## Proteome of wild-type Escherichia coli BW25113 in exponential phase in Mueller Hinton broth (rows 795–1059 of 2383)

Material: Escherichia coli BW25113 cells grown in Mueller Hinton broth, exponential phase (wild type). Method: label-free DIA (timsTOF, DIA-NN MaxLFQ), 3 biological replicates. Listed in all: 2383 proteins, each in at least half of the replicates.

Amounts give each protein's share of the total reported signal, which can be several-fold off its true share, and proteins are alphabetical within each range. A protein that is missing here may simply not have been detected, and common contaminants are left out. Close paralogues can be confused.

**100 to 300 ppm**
asnB – Asparagine synthetase B [glutamine-hydrolyzing]
bglA – 6-phospho-beta-glucosidase BglA
carB – Carbamoyl phosphate synthase large chain
coaBC – Coenzyme A biosynthesis bifunctional protein CoaBC
cpxR – Transcriptional regulatory protein CpxR
cysJ – Sulfite reductase [NADPH] flavoprotein alpha-component
dacC – D-alanyl-D-alanine carboxypeptidase DacC
dapB – 4-hydroxy-tetrahydrodipicolinate reductase
dnaN – Beta sliding clamp
dsdA – D-serine dehydratase
dxs – 1-deoxy-D-xylulose-5-phosphate synthase
eptC – Phosphoethanolamine transferase EptC
exbB – Biopolymer transport protein ExbB
fkpB – FKBP-type 16 kDa peptidyl-prolyl cis-trans isomerase
fliZ – Regulator of sigma S factor FliZ
folC – Dihydrofolate synthase/folylpolyglutamate synthase
frdA – Fumarate reductase flavoprotein subunit
fucI – L-fucose isomerase
galE – UDP-glucose 4-epimerase
garP – Probable galactarate/D-glucarate transporter GarP
ghrB – Glyoxylate/hydroxypyruvate reductase B
glcE – Glycolate oxidase subunit GlcE
glgA – Glycogen synthase
glk – Glucokinase
gloA – Lactoylglutathione lyase
glpA – Anaerobic glycerol-3-phosphate dehydrogenase subunit A
glpR – Glycerol-3-phosphate regulon repressor
glpX – Fructose-1,6-bisphosphatase 1 class 2
glrK – Sensor histidine kinase GlrK
gmk – Guanylate kinase
gstB – Glutathione S-transferase GstB
hisJ – Histidine-binding periplasmic protein
iadA – Isoaspartyl dipeptidase
ilvN – Acetolactate synthase isozyme 1 small subunit
ispA – Farnesyl diphosphate synthase
ispB – Octaprenyl diphosphate synthase
ivy – Inhibitor of vertebrate lysozyme
lnt – Apolipoprotein N-acyltransferase
lolA – Outer-membrane lipoprotein carrier protein
lpoA – Penicillin-binding protein activator LpoA
lpxA – Acyl-[acyl-carrier-protein]--UDP-N-acetylglucosamine O-acyltransferase
lpxC – UDP-3-O-acyl-N-acetylglucosamine deacetylase
lpxD – UDP-3-O-(3-hydroxymyristoyl)glucosamine N-acyltransferase
ltaE – Low specificity L-threonine aldolase
mdoD – Glucans biosynthesis protein D
metJ – Met repressor
miaA – tRNA dimethylallyltransferase
mioC – Protein MioC
mlaF – Intermembrane phospholipid transport system ATP-binding protein MlaF
mnmG – tRNA uridine 5-carboxymethylaminomethyl modification enzyme MnmG
moeA – Molybdopterin molybdenumtransferase
motA – Motility protein A
mppA – Periplasmic murein peptide-binding protein MppA
msbA – ATP-dependent lipid A-core flippase
mscK – Mechanosensitive channel MscK
mscS – Small-conductance mechanosensitive channel
mukE – Chromosome partition protein MukE
nagA – N-acetylglucosamine-6-phosphate deacetylase
nagC – DNA-binding transcriptional dual regulator NagC
nanQ – N-acetylneuraminate anomerase NanQ
ompW – Outer membrane protein W
orn – Oligoribonuclease
osmC – Peroxiredoxin OsmC
oxyR – DNA-binding transcriptional dual regulator OxyR
pdxY – Pyridoxal kinase PdxY
pepP – Xaa-Pro aminopeptidase
phoU – Phosphate-specific transport system accessory protein PhoU
ppiA – Peptidyl-prolyl cis-trans isomerase A
ppk – Polyphosphate kinase
prmA – Ribosomal protein L11 methyltransferase
prmB – Ribosomal protein uL3 glutamine methyltransferase
proA – Gamma-glutamyl phosphate reductase
proB – Glutamate 5-kinase
purR – HTH-type transcriptional repressor PurR
puuE – 4-aminobutyrate aminotransferase PuuE
rihA – Pyrimidine-specific ribonucleoside hydrolase RihA
rlmJ – Ribosomal RNA large subunit methyltransferase J
rlmL – Ribosomal RNA large subunit methyltransferase K/L
rof – Protein rof
rsmB – Ribosomal RNA small subunit methyltransferase B
rsmC – Ribosomal RNA small subunit methyltransferase C
speE – Polyamine aminopropyltransferase
sppA – Protease 4
srmB – ATP-dependent RNA helicase SrmB
sspB – Stringent starvation protein B
talA – Transaldolase A
tdk – Thymidine kinase
trhP – tRNA hydroxylation protein P
trxC – Thioredoxin 2
tsaC – Threonylcarbamoyl-AMP synthase
tyrB – Aromatic-amino-acid aminotransferase
yagU – Inner membrane protein YagU
yajD – Putative HNH nuclease YajD
ybaY – Uncharacterized lipoprotein YbaY
ybcJ – Putative RNA-binding protein YbcJ
ybhA – Pyridoxal phosphate phosphatase YbhA
yceH – UPF0502 protein YceH
yciO – Uncharacterized protein YciO
ydcL – Uncharacterized lipoprotein YdcL
ydcY – Uncharacterized protein YdcY
ydhF – Oxidoreductase YdhF
ydhR – Putative monooxygenase YdhR
yejK – Nucleoid-associated protein YejK
yfcL – Uncharacterized protein YfcL
yggT – Uncharacterized protein YggT
ymgD – Uncharacterized protein YmgD
yoaB – RutC family protein YoaB
yqfB – N(4)-acetylcytidine amidohydrolase
ytfJ – Uncharacterized protein YtfJ

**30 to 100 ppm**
acuI – Probable acrylyl-CoA reductase AcuI
ade – Adenine deaminase
alaC – Glutamate-pyruvate aminotransferase AlaC
amiA – N-acetylmuramoyl-L-alanine amidase AmiA
amiC – N-acetylmuramoyl-L-alanine amidase AmiC
ansA – L-asparaginase 1
araF – L-arabinose-binding periplasmic protein
argD – Acetylornithine/succinyldiaminopimelate aminotransferase
aroE – Shikimate dehydrogenase (NADP(+))
aroH – Phospho-2-dehydro-3-deoxyheptonate aldolase, Trp-sensitive
artI – Putative ABC transporter arginine-binding protein 2
azoR – FMN-dependent NADH:quinone oxidoreductase
bglX – Periplasmic beta-glucosidase
cadA – Inducible lysine decarboxylase
carA – Carbamoyl phosphate synthase small chain
cobB – NAD-dependent protein deacylase
corC – Magnesium and cobalt efflux protein CorC
creA – Protein CreA
csqR – HTH-type transcriptional repressor CsqR
cysB – HTH-type transcriptional regulator CysB
cysN – Sulfate adenylyltransferase subunit 1
cysZ – Sulfate transporter CysZ
dapE – Succinyl-diaminopimelate desuccinylase
dcp – Dipeptidyl carboxypeptidase
degQ – Periplasmic pH-dependent serine endoprotease DegQ
deoA – Thymidine phosphorylase
dhaK – PEP-dependent dihydroxyacetone kinase, dihydroxyacetone-binding subunit DhaK
dsbB – Disulfide bond formation protein B
fadL – Long-chain fatty acid transport protein
fadR – Fatty acid metabolism regulator protein
fecA – Fe(3+) dicitrate transport protein FecA
feoB – Fe(2+) transporter FeoB
fepC – Ferric enterobactin transport ATP-binding protein FepC
fliO – Flagellar protein FliO
fliS – Flagellar secretion chaperone FliS
folP – Dihydropteroate synthase
ftsK – DNA translocase FtsK
gadC – Glutamate/gamma-aminobutyrate antiporter
glgC – Glucose-1-phosphate adenylyltransferase
glnP – Glutamine transport system permease protein GlnP
glpB – Anaerobic glycerol-3-phosphate dehydrogenase subunit B
gltP – Proton/glutamate-aspartate symporter
gpmB – Probable phosphoglycerate mutase GpmB
grxA – Glutaredoxin 1
gutQ – Arabinose 5-phosphate isomerase GutQ
hcaR – Hca operon transcriptional activator HcaR
hchA – Protein/nucleic acid deglycase 1
hemC – Porphobilinogen deaminase
hexR – HTH-type transcriptional regulator HexR
hflX – GTPase HflX
hpf – Ribosome hibernation promoting factor
hscB – Co-chaperone protein HscB
ilvY – HTH-type transcriptional regulator IlvY
ispD – 2-C-methyl-D-erythritol 4-phosphate cytidylyltransferase
ispF – 2-C-methyl-D-erythritol 2,4-cyclodiphosphate synthase
kdgK – 2-dehydro-3-deoxygluconokinase
lolD – Lipoprotein-releasing system ATP-binding protein LolD
lpoB – Penicillin-binding protein activator LpoB
lptE – LPS-assembly lipoprotein LptE
maa – Maltose O-acetyltransferase
malF – Maltose/maltodextrin transport system permease protein MalF
malX – PTS system maltose-specific EIICB component
mdaB – NADPH:quinone oxidoreductase MdaB
mgsA – Methylglyoxal synthase
mhpR – DNA-binding transcriptional activator MhpR
mlaB – Intermembrane phospholipid transport system binding protein MlaB
motB – Motility protein B
mqo – Malate:quinone oxidoreductase
mreC – Cell shape-determining protein MreC
mrp – Iron-sulfur cluster carrier protein
mtlD – Mannitol-1-phosphate 5-dehydrogenase
murD – UDP-N-acetylmuramoylalanine--D-glutamate ligase
murE – UDP-N-acetylmuramoyl-L-alanyl-D-glutamate--2,6-diaminopimelate ligase
murG – UDP-N-acetylglucosamine--N-acetylmuramyl-(pentapeptide) pyrophosphoryl-undecaprenol N-acetylglucosamine transferase
nadE – NH(3)-dependent NAD(+) synthetase
narL – Nitrate/nitrite response regulator protein NarL
nhaB – Na(+)/H(+) antiporter NhaB
parE – DNA topoisomerase 4 subunit B
pbpG – D-alanyl-D-alanine endopeptidase
pcm – Protein-L-isoaspartate O-methyltransferase
pcnB – Poly(A) polymerase I
pdxH – Pyridoxine/pyridoxamine 5'-phosphate oxidase
pflA – Pyruvate formate-lyase 1-activating enzyme
pntB – NAD(P) transhydrogenase subunit beta
polA – DNA polymerase I
potA – Spermidine/putrescine import ATP-binding protein PotA
ppnP – Pyrimidine/purine nucleoside phosphorylase
psd – Phosphatidylserine decarboxylase proenzyme
ptsN – Nitrogen regulatory protein
purH – Bifunctional purine biosynthesis protein PurH
pyrD – Dihydroorotate dehydrogenase (quinone)
pyrI – Aspartate carbamoyltransferase regulatory chain
queA – S-adenosylmethionine:tRNA ribosyltransferase-isomerase
queD – 6-carboxy-5,6,7,8-tetrahydropterin synthase
rdgB – dITP/XTP pyrophosphatase
rdgC – Recombination-associated protein RdgC
ribF – Bifunctional riboflavin kinase/FMN adenylyltransferase
rihC – Non-specific ribonucleoside hydrolase RihC
rlmE – Ribosomal RNA large subunit methyltransferase E
rlmM – Ribosomal RNA large subunit methyltransferase M
rlpA – Endolytic peptidoglycan transglycosylase RlpA
rluC – Ribosomal large subunit pseudouridine synthase C
rnr – Ribonuclease R
rseB – Sigma-E factor regulatory protein RseB
rsgA – Small ribosomal subunit biogenesis GTPase RsgA
rsmG – Ribosomal RNA small subunit methyltransferase G
rsmH – Ribosomal RNA small subunit methyltransferase H
selO – Protein nucleotidyltransferase SelO
sohB – Probable protease SohB
speD – S-adenosylmethionine decarboxylase proenzyme
tap – Methyl-accepting chemotaxis protein IV
tdcE – PFL-like enzyme TdcE
thrA – Bifunctional aspartokinase/homoserine dehydrogenase 1
tldD – Metalloprotease TldD
trhO – tRNA uridine(34) hydroxylase
truD – tRNA pseudouridine synthase D
ubiD – 3-octaprenyl-4-hydroxybenzoate carboxy-lyase
uup – ATP-binding protein Uup
uvrY – Response regulator UvrY
uxuB – D-mannonate oxidoreductase
xthA – Exodeoxyribonuclease III
yagE – Putative 2-dehydro-3-deoxy-D-gluconate aldolase YagE
ybeL – Uncharacterized protein YbeL
ybjN – Uncharacterized protein YbjN
ybjX – Uncharacterized protein YbjX
yccU – Uncharacterized protein YccU
ycdX – Probable phosphatase YcdX
ycfH – Uncharacterized metal-dependent hydrolase YcfH
ycfP – UPF0227 protein YcfP
yciT – Uncharacterized HTH-type transcriptional regulator YciT
ydbK – Probable pyruvate-flavodoxin oxidoreductase
ydcR – Uncharacterized HTH-type transcriptional regulator YdcR
yebY – Uncharacterized protein YebY
yecJ – Uncharacterized protein YecJ
yfcE – Phosphodiesterase YfcE
yfdH – Prophage bactoprenol glucosyl transferase homolog
yffB – Protein YffB
yfiH – Purine nucleoside phosphorylase YfiH
ygiC – Putative acid--amine ligase YgiC
ygiW – Protein YgiW
yhbS – Uncharacterized N-acetyltransferase YhbS
yhhX – Uncharacterized oxidoreductase YhhX
yibL – Uncharacterized protein YibL
yicH – AsmA family protein YicH
yigI – Medium/long-chain acyl-CoA thioesterase YigI
yihD – Protein YihD
yjaG – Uncharacterized protein YjaG
yjdM – Protein YjdM
yjiA – Zinc chaperone YjiA
yjjA – Uncharacterized protein YjjA
ykgG – Uncharacterized protein YkgG
yqcC – Uncharacterized protein YqcC
yqhD – NADPH-dependent aldehyde reductase YqhD
yqjH – NADPH-dependent ferric-chelate reductase
ytfP – Gamma-glutamylcyclotransferase family protein YtfP
znuA – High-affinity zinc uptake system protein ZnuA